## Toxoplasma gondii Serine aminopeptidase S33 domain-containing protein (TGGT1_305260)

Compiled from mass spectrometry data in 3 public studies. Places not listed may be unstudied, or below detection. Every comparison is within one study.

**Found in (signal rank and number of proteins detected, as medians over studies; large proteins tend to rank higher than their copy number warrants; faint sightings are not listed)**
tachyzoites | rank 2500 of 4800 (2 studies, 2400 to 2600)

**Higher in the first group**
Toxoplasma gondii GT1 tachyzoites purified from infected human foreskin fibroblast cultures; iron depletion (deferoxamine) vs control: 1.5-fold (n=3)
Toxoplasma gondii tachyzoites (RH dKU80 background) complemented with TgPRO, grown in human fibroblasts and isolated; 1% oxygen vs 21% oxygen, in parasites with wild-type TgPRO: 1.3-fold (n=3)